== TUBB5 (Tubulin beta-5 chain) in Oryza sativa [P46265] ==

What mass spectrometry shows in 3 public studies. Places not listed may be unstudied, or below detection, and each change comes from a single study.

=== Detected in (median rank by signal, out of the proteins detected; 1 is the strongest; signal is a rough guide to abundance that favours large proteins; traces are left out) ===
• shoot: #11 of 4300 (1 study)
• shoot (Oryza sativa with Rhizoctonia solani): #14 of 4300 (1 study)
• cultured cells: #600 of 1900 (1 study)

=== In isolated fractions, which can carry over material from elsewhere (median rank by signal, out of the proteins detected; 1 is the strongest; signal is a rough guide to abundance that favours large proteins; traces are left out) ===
• shoot, extracellular vesicles: #15 of 3900 (1 study)
• shoot, extracellular vesicles (Oryza sativa with Rhizoctonia solani): #24 of 3300 (1 study)
• mature grain, starch granules: #230 of 1200 (1 study)